**Bos taurus AHNAK2 (AHNAK nucleoprotein 2) [A0A3Q1MK97]**

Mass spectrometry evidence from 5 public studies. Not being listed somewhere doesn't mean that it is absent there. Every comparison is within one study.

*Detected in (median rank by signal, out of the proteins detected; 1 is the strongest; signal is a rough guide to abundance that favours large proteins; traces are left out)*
arcuate nucleus	rank 380 of 4300 (1 study)
rumen epithelium	rank 350 of 3000 (1 study)
endometrial epithelial cells	rank 600 of 1700 (1 study)
corpus luteum	rank 1000 of 1700 (1 study)
kidney	rank 2400 of 5200 (1 study)